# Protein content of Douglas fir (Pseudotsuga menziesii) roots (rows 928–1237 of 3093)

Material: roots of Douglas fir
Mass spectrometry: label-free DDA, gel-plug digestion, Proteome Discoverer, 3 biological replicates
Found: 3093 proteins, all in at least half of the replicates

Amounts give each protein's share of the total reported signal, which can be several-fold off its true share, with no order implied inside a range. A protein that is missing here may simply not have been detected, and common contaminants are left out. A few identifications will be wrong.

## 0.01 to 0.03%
K1H5_HUMAN; protein argonaute 1-like isoform X1 (PSME_00000044-RA); villin-3 (PSME_00000169-RA); probable histone H2B.1-like (PSME_00000376-RA); histone H2B-like (PSME_00000380-RA); protein DJ-1 homolog D-like isoform X2 (PSME_00000513-RA); Mitochondrial glycoprotein family protein, putative isoform 1 (PSME_00000622-RA); acid phosphatase 1-like (PSME_00000805-RA); villin-4 (PSME_00000833-RA); subtilisin-like protease (PSME_00001106-RA); tetraspanin-8 (PSME_00001299-RA); sulfite oxidase-like isoform X2 (PSME_00001416-RA); proteasome subunit beta type-2-B (PSME_00001438-RA); la protein 1 (PSME_00001492-RA).
serine/threonine-protein phosphatase 6 regulatory subunit 3 isoform X3 (PSME_00001524-RA); signal recognition particle 54 kDa protein 2-like (PSME_00001539-RA); apoptosis-inducing factor homolog B-like (PSME_00001853-RA); serine/threonine-protein phosphatase 2A 65 kDa regulatory subunit A beta isoform (PSME_00001918-RA); alanine aminotransferase 2, mitochondrial-like (PSME_00001932-RA); 26S protease regulatory subunit 7 (PSME_00001948-RA); DNA replication licensing factor MCM3 (PSME_00002107-RA); 60S ribosomal protein L27a-3 (PSME_00002291-RA); enolase 1-like (PSME_00002297-RA); dihydrolipoyllysine-residue acetyltransferase component 4 of pyruvate dehydrogenase complex, chloroplastic (PSME_00002566-RA); dnaJ homolog subfamily B member 4-like (PSME_00002622-RA); lactoylglutathione lyase (PSME_00002639-RA); FCH domain only protein 1-like (PSME_00002667-RA); putative receptor-like protein kinase At4g00960 (PSME_00002857-RA).
beta-glucosidase 13 isoform X2 (PSME_00002987-RA); WD-40 repeat-containing protein MSI4-like (PSME_00003134-RA); stromal 70 kDa heat shock-related protein, chloroplastic-like (PSME_00003459-RA); probable protein phosphatase 2C 76 (PSME_00003477-RA); protein MEMO1 homolog (PSME_00003498-RA); protein SSUH2 homolog isoform X1 (PSME_00003779-RA); formin-1 isoform X1 (PSME_00003831-RA); 1,2-dihydroxy-3-keto-5-methylthiopentene dioxygenase 2 (PSME_00003908-RA); alanine:glyoxylate aminotransferase 2 family protein (PSME_00004026-RA); vacuolar ATP synthase subunit C, putative (PSME_00004838-RA); phosphomethylpyrimidine synthase, chloroplastic isoform X1 (PSME_00004895-RA); 17.1 kDa class II heat shock protein (PSME_00005053-RA); 17.1 kDa class II heat shock protein (PSME_00005054-RA); target of Myb protein 1 (PSME_00005067-RA).
laccase-12 (PSME_00005166-RA); beta-glucosidase 44-like (PSME_00005178-RA); enolase (PSME_00005258-RA); Ferritin 4 isoform 1 (PSME_00005278-RA); chaperone protein ClpB1 (PSME_00005341-RA); endophilin-A1 (PSME_00005373-RA); probably inactive leucine-rich repeat receptor-like protein kinase IMK2 (PSME_00005540-RA); aspartic proteinase nepenthesin-1-like (PSME_00005638-RA); probable phospholipid hydroperoxide glutathione peroxidase (PSME_00005642-RA); translocase of chloroplast 34, chloroplastic (PSME_00005834-RA); 60S ribosomal protein L8 (PSME_00005856-RA); protein transport protein SEC31 homolog B (PSME_00005876-RA); laccase-12 (PSME_00005887-RA); serine hydroxymethyltransferase, mitochondrial (PSME_00005952-RA).
116 kDa U5 small nuclear ribonucleoprotein component (PSME_00006062-RA); probable Xaa-Pro aminopeptidase P isoform X2 (PSME_00006154-RA); citrate synthase, mitochondrial (PSME_00006186-RA); methylthioribose kinase (PSME_00006299-RA); protein transport protein SEC16B homolog (PSME_00006600-RA); 3-ketoacyl-CoA thiolase 2, peroxisomal (PSME_00006654-RA); expansin-A8-like (PSME_00006788-RA); ADP,ATP carrier protein 1, mitochondrial-like (PSME_00007049-RA); bark storage protein A-like isoform X1 (PSME_00007157-RA); serine/threonine-protein phosphatase PP2A catalytic subunit (PSME_00007173-RA); 14-3-3-like protein GF14 iota (PSME_00007175-RA); protein BONZAI 3 (PSME_00007202-RA); Cullin-associated and neddylation dissociated (PSME_00007283-RA); vacuolar protein sorting-associated protein 2 homolog 1 (PSME_00007299-RA).
Coatomer subunit delta (PSME_00007365-RA); gamma carbonic anhydrase-like 1, mitochondrial (PSME_00007391-RA); phosphoglycerate mutase-like protein 1 (PSME_00007509-RA); universal stress protein A-like protein (PSME_00007528-RA); ER membrane protein complex subunit 7 homolog isoform X2 (PSME_00007659-RA); malonyl-CoA-acyl carrier protein transacylase, mitochondrial (PSME_00007787-RA); zinc metalloprotease, putative (PSME_00007930-RA); presequence protease 1, chloroplastic/mitochondrial (PSME_00007932-RA); ribulose bisphosphate carboxylase small chain clone 512-like (PSME_00008089-RA); dolichyl-diphosphooligosaccharide--protein glycosyltransferase subunit 2, partial (PSME_00008159-RA); aldehyde dehydrogenase family 2 member C4 (PSME_00008299-RA); heterogeneous nuclear ribonucleoprotein F-like (PSME_00008343-RA); protein SLOW GREEN 1, chloroplastic (PSME_00008439-RA); dynamin-related protein 3A (PSME_00009106-RA).
elongation factor 1-alpha (PSME_00009380-RA); acyl-CoA-binding domain-containing protein 4-like isoform X2 (PSME_00009589-RA); glutathione S-transferase F10-like (PSME_00009637-RA); peroxidase 27-like (PSME_00009829-RA); protein pleiotropic regulatory locus 1 (PSME_00009929-RA); Cyanate hydratase, putative (PSME_00009974-RA); COP9 signalosome complex subunit 5b-like (PSME_00010347-RA); 10 kDa chaperonin-like (PSME_00010785-RA); probable prolyl 4-hydroxylase 4 (PSME_00010876-RA); polyadenylate-binding protein RBP45-like isoform X1 (PSME_00011241-RA); carbamoyl-phosphate synthase small chain, chloroplastic-like (PSME_00011436-RA); probable pyridoxal biosynthesis protein PDX1 (PSME_00011509-RA); NAD-dependent malic enzyme 59 kDa isoform, mitochondrial (PSME_00011995-RA); U-box domain-containing protein 72-like (PSME_00012180-RA).
LOW QUALITY PROTEIN: alpha-glucan phosphorylase, H isozyme-like (PSME_00012515-RA); Copper ion binding isoform 1 (PSME_00012872-RA); probable inactive serine/threonine-protein kinase scy1 (PSME_00013198-RA); glutathione synthetase, chloroplastic (PSME_00013274-RA); Glutathione synthetase 2 isoform 1 (PSME_00013276-RA); DNA damage-inducible protein 1 isoform X2 (PSME_00013310-RA); 28 kDa ribonucleoprotein, chloroplastic-like (PSME_00013463-RA); 4-coumarate--CoA ligase-like 5 (PSME_00013809-RA); nucleosome assembly protein family (PSME_00013867-RA); probable protein phosphatase 2C 52 (PSME_00014314-RA); ATPase 10, plasma membrane-type (PSME_00014395-RA); KH domain-containing protein At4g18375 (PSME_00014646-RA); villin-3 (PSME_00015000-RA); villin-3 (PSME_00015001-RA).
pentatricopeptide repeat-containing protein At4g32450, mitochondrial-like (PSME_00015245-RA); DNA-binding family protein (PSME_00015272-RA); probable N-acetyl-gamma-glutamyl-phosphate reductase, chloroplastic (PSME_00015538-RA); peroxisomal membrane protein 11C-like (PSME_00015720-RA); glutathione S-transferase DHAR2-like (PSME_00015941-RA); ABC transporter F family member 1-like (PSME_00015981-RA); ruBisCO large subunit-binding protein subunit alpha (PSME_00016110-RA); galactokinase (PSME_00016525-RA); nascent polypeptide-associated complex subunit alpha-like protein 1 (PSME_00016651-RA); bifunctional protein FolD 2 (PSME_00016739-RA); xylose isomerase-like (PSME_00016870-RA); NADH dehydrogenase (PSME_00016967-RA); probable aldo-keto reductase 1-like (PSME_00017170-RA); ATP-sulfurylase 3, chloroplastic (PSME_00017326-RA).
xyloglucan endotransglucosylase/hydrolase protein 9-like (PSME_00017523-RA); probable protein phosphatase 2C 59 (PSME_00017606-RA); vacuolar-sorting receptor 6 (PSME_00017692-RA); 40S ribosomal protein S23 (PSME_00017761-RA); 1,4-dihydroxy-2-naphthoyl-CoA synthase, peroxisomal isoform X1 (PSME_00017765-RA); lysM domain-containing GPI-anchored protein 1 isoform X1 (PSME_00017907-RA); Phosphoglycerate mutase family protein (PSME_00018037-RA); ripening regulated protein DDTFR8 (PSME_00018062-RA); ER membrane protein complex subunit 8/9 homolog (PSME_00018077-RA); DEAD-box ATP-dependent RNA helicase 3, chloroplastic (PSME_00018109-RA); pentatricopeptide repeat-containing protein At1g26460, mitochondrial (PSME_00018420-RA); T-complex protein 1 subunit beta-like (PSME_00018457-RA); 2-oxoglutarate dehydrogenase, mitochondrial (PSME_00018921-RA); probable methionine--tRNA ligase (PSME_00018978-RA).
LETM1 and EF-hand domain-containing protein 1, mitochondrial (PSME_00019009-RA); GMP synthase (PSME_00019243-RA); probable aspartyl aminopeptidase isoform X1 (PSME_00019335-RA); BSD domain-containing protein, putative isoform 1 (PSME_00019645-RA); UBP1-associated protein 2C (PSME_00019974-RA); uricase-2 (PSME_00020125-RA); phosphoglycerate kinase (PSME_00020464-RA); 40S ribosomal protein S6 (PSME_00020471-RA); bark storage protein A (PSME_00020902-RA); hydroxyacylglutathione hydrolase cytoplasmic (PSME_00020934-RA); anthocyanidin reductase (PSME_00021229-RA); serine carboxypeptidase 1 (PSME_00021312-RA); uridylyltransferase-related family protein (PSME_00021405-RA); dihydroxy-acid dehydratase, chloroplastic (PSME_00021429-RA).
17.1 kDa class II heat shock protein (PSME_00021602-RA); Defensin MtDef4.4 (PSME_00021747-RA); putative methyltransferase DDB_G0268948 (PSME_00021751-RA); beta-D-xylosidase 4-like (PSME_00021898-RA); UDP-glucuronic acid decarboxylase 6-like (PSME_00022060-RA); pectinesterase 31 (PSME_00022123-RA); zinc finger CCHC domain-containing protein 8 (PSME_00022237-RA); 2-oxoglutarate (2OG) and Fe(II)-dependent oxygenase superfamily protei (PSME_00022277-RA); pyruvate decarboxylase 1-like (PSME_00022292-RA); dolichyl-diphosphooligosaccharide--protein glycosyltransferase subunit 1A (PSME_00022612-RA); ABC transporter E family member 2 isoform X1 (PSME_00022740-RA); 60S acidic ribosomal protein P2-like (PSME_00022751-RA); omega-amidase,chloroplastic-like isoform X1 (PSME_00022827-RA); lysM and putative peptidoglycan-binding domain-containing protein 2-like (PSME_00022861-RA).
17.6 kDa class I heat shock protein-like (PSME_00023200-RA); serine carboxypeptidase-like 45 (PSME_00023288-RA); selenoprotein O-like, partial (PSME_00023643-RA); serine/threonine-protein kinase SAPK1 isoform X2 (PSME_00023822-RA); ADP,ATP carrier protein 1, mitochondrial-like (PSME_00024109-RA); ubiquitin-like modifier-activating enzyme atg7 (PSME_00024203-RA); probable glutamate carboxypeptidase 2 (PSME_00024375-RA); FRIGIDA-like protein 3 (PSME_00024969-RA); L-galactono-1,4-lactone dehydrogenase, mitochondrial (PSME_00025477-RA); DNA ligase 1 (PSME_00025634-RA); vacuolar protein sorting-associated protein 32 homolog 2-like (PSME_00025641-RA); ATP-dependent 6-phosphofructokinase 3-like (PSME_00026005-RA); golgin subfamily A member 4 isoform X3 (PSME_00026180-RA); 1,4-dihydroxy-2-naphthoyl-CoA thioesterase 1-like (PSME_00026233-RA).
RNA demethylase ALKBH5-like (PSME_00026766-RA); PSME_00026772-RA; nucleolin (PSME_00026799-RA); bifunctional purine biosynthesis protein, putative (PSME_00026916-RA); ubiquitin-conjugating enzyme E2 36-like (PSME_00026925-RA); extensin-2 isoform X1 (PSME_00027010-RA); stromal cell-derived factor 2-like protein (PSME_00027052-RA); glucan endo-1,3-beta-glucosidase 8-like (PSME_00027074-RA); alanine--tRNA ligase (PSME_00027324-RA); eukaryotic translation initiation factor 3 subunit H (PSME_00027717-RA); 3-dehydroquinate synthase, chloroplastic (PSME_00027809-RA); blue copper protein-like (PSME_00028387-RA); probable serine/threonine-protein kinase At4g35230 (PSME_00028690-RA); major allergen Pru ar 1 (PSME_00028863-RA).
heat shock 70 kDa protein 8 (PSME_00028884-RA); zeaxanthin epoxidase, chloroplastic-like isoform X1 (PSME_00029245-RA); grpE protein homolog, mitochondrial-like isoform X2 (PSME_00029258-RA); GDSL esterase/lipase At4g01130-like (PSME_00029757-RA); Periplasmic beta-glucosidase (PSME_00029794-RA); momilactone A synthase-like (PSME_00030167-RA); PSME_00030199-RA; vacuolar-processing enzyme (PSME_00030837-RA); probable carboxylesterase 8-like (PSME_00030838-RA); eukaryotic translation initiation factor 3 subunit F (PSME_00030912-RA); outer envelope pore protein 37, chloroplastic (PSME_00031061-RA); ABC transporter E family member 2 (PSME_00031180-RA); hypersensitive-induced response protein 1 (PSME_00031252-RA); probable prolyl 4-hydroxylase 3 (PSME_00031388-RA).
delta-aminolevulinic acid dehydratase, chloroplastic isoform X1 (PSME_00031680-RA); aldo-keto reductase family 4 member C9 (PSME_00031877-RA); probable glucan endo-1,3-beta-glucosidase A6 (PSME_00031932-RA); NAD(P)-binding rossmann-fold protein (PSME_00031945-RA); DNA binding protein (PSME_00032742-RA); aldose 1-epimerase-like (PSME_00032897-RA); ribulose-phosphate 3-epimerase, cytoplasmic isoform (PSME_00032957-RA); acetyl-coenzyme A carboxylase carboxyl transferase subunit alpha, chloroplastic (PSME_00033191-RA); eukaryotic translation initiation factor 3 subunit K (PSME_00033311-RA); tetraspanin-3 (PSME_00034007-RA); argininosuccinate synthase, chloroplastic-like (PSME_00034015-RA); probable polygalacturonase isoform X2 (PSME_00034140-RA); protein phosphatase methylesterase 1 isoform X2 (PSME_00034752-RA); alanine--tRNA ligase (PSME_00034768-RA).
dihydroflavonol-4-reductase-like (PSME_00034854-RA); microtubule-associated protein RP/EB family member 1B-like (PSME_00035376-RA); 60S ribosomal protein L38 (PSME_00035421-RA); EH domain-containing protein 1-like isoform X2 (PSME_00035525-RA); peroxisomal membrane protein PEX14-like isoform X3 (PSME_00035569-RA); PTI1-like tyrosine-protein kinase 1 isoform X1 (PSME_00035590-RA); phosphate metabolism protein 8-like (PSME_00035795-RA); tyrosine--tRNA ligase, cytoplasmic isoform X2 (PSME_00036015-RA); importin subunit beta-1 (PSME_00036090-RA); UDP-glycosyltransferase 72B1-like (PSME_00036265-RA); rho GDP-dissociation inhibitor 1-like (PSME_00036545-RA); protein MOTHER of FT and TF 1 (PSME_00037040-RA); fructose-bisphosphate aldolase class-II protein (PSME_00037112-RA); programmed cell death protein 4 (PSME_00037181-RA).
glutathione S-transferase U17-like isoform X2 (PSME_00037675-RA); 40S ribosomal protein S15-like (PSME_00037713-RA); serine/threonine-protein kinase SRK2E isoform X2 (PSME_00037989-RA); protein couch potato-like (PSME_00038014-RA); actin-101-like isoform X1 (PSME_00038097-RA); serine/threonine-protein phosphatase 5, partial (PSME_00038222-RA); SAM50-like protein SPAC17C9.06 (PSME_00038259-RA); ribosomal L1 domain-containing protein 1 isoform X1 (PSME_00038632-RA); arogenate dehydratase/prephenate dehydratase 6, chloroplastic-like (PSME_00038973-RA); diphosphomevalonate decarboxylase-like (PSME_00038984-RA); alpha-soluble NSF attachment protein-like (PSME_00039135-RA); haloacid dehalogenase-like hydrolase domain-containing protein 3 (PSME_00039171-RA); calcium-dependent protein kinase 3 (PSME_00039185-RA); PSME_00039708-RA.
eukaryotic translation initiation factor 2 subunit alpha-like (PSME_00039771-RA); proteasome subunit beta type-3 (PSME_00039822-RA); mitochondrial phosphate carrier protein 3, mitochondrial (PSME_00040188-RA); thioredoxin domain-containing protein 9 homolog (PSME_00040504-RA); CAMP-regulated phosphoprotein 19-related protein isoform 1 (PSME_00040927-RA); glycine--tRNA ligase 1, mitochondrial-like (PSME_00041914-RA); nascent polypeptide-associated complex subunit alpha-like protein 1 (PSME_00042146-RA); 60S ribosomal protein L10 (PSME_00042423-RA); fibrous sheath CABYR-binding protein-like isoform X2 (PSME_00042476-RA); glucose-6-phosphate 1-dehydrogenase, chloroplastic-like isoform X2 (PSME_00043465-RA); putative germin-like protein 2-1 (PSME_00043689-RA); ADP-ribosylation factor-like protein 8B (PSME_00043770-RA); pectinesterase-like (PSME_00043969-RA); serine-threonine kinase receptor-associated protein-like (PSME_00044122-RA).
heterogeneous nuclear ribonucleoprotein 1 (PSME_00044178-RA); nitrilase-like protein 2 (PSME_00044181-RA); dehydrin Rab18-like (PSME_00044352-RA); GDSL esterase/lipase At5g62930 isoform X2 (PSME_00044522-RA); grpE protein homolog, mitochondrial-like isoform X2 (PSME_00044581-RA); GDSL esterase/lipase At3g26430-like (PSME_00045229-RA); 60S ribosomal protein L13-1 (PSME_00045638-RA); mitochondrial carnitine/acylcarnitine carrier-like protein (PSME_00045787-RA); urease accessory protein G isoform X1 (PSME_00045933-RA); ADP,ATP carrier protein 2, chloroplastic (PSME_00046196-RA); primary amine oxidase-like (PSME_00046256-RA); cell division cycle protein 48 homolog (PSME_00047213-RA); glucan endo-1,3-beta-glucosidase 3 isoform X2 (PSME_00047600-RA); dihydrolipoyllysine-residue acetyltransferase component 1 of pyruvate dehydrogenase complex, mitochondrial isoform X1 (PSME_00047624-RA).
Momilactone A synthase (PSME_00047761-RA); erlin-2-B (PSME_00047885-RA); 60S ribosomal protein L32-1 (PSME_00048254-RA); histone deacetylase complex subunit SAP18 (PSME_00048322-RA); peroxidase 12 (PSME_00048508-RA); ubiquitin-fold modifier-conjugating enzyme 1 (PSME_00048526-RA); Xyloglucan endotransglucosylase/hydrolase protein A precursor, putative (PSME_00048577-RA); Flavonol 4'-sulfotransferase, putative (PSME_00048671-RA); aminoacylase-1 isoform X1 (PSME_00048781-RA); probable bifunctional methylthioribulose-1-phosphate dehydratase/enolase-phosphatase E1 1 isoform X2 (PSME_00048801-RA); methyl-CpG-binding domain-containing protein 11-like (PSME_00048855-RA); small heat shock protein, chloroplastic-like (PSME_00050078-RA); Sar1-family small GTPase (PSME_00050248-RA); pyruvate dehydrogenase E1 component subunit alpha-3, chloroplastic (PSME_00050287-RA).
translocase of chloroplast 34, chloroplastic (PSME_00050333-RA); pathogenesis-related protein bet V I family protein (PSME_00050927-RA); ubiquitin carboxyl-terminal hydrolase isozyme L5-like (PSME_00051129-RA); not_annotated (PSME_00051599-RA); phospholipase D alpha 1 (PSME_00052028-RA); probable polygalacturonase non-catalytic subunit JP650 (PSME_00052218-RA); allene oxide synthase (PSME_00052443-RA); not_annotated (PSME_00052708-RA); EH domain-containing protein 1-like (PSME_00052884-RA); 2-isopropylmalate synthase 2, chloroplastic (PSME_00052948-RA); 17.6 kDa class I heat shock protein-like (PSME_00053179-RA); activator of 90 kDa heat shock protein ATPase homolog (PSME_00053281-RA); protein YLS9-like (PSME_00054033-RA); protein fluG isoform X2 (PSME_00054246-RA).
heat shock 22 kDa protein, mitochondrial isoform X1 (PSME_00055141-RA); putative germin-like protein 2-1 (PSME_00055631-RA).